Title: RNA helicase (CHLRE_01g021600v5), Chlamydomonas reinhardtii

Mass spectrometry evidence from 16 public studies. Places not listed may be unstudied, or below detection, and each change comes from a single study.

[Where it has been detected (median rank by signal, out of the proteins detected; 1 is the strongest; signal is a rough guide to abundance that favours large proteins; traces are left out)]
cultured cells  #810 of 2600 (13 studies, middle half 680 to 990)

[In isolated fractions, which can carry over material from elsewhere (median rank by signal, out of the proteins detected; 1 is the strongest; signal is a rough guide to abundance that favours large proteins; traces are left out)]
cultured cells, nucleus  #71 of 460 (1 study)
cilia  #250 of 1100 (1 study)
cultured cells, membranes  #370 of 1800 (1 study)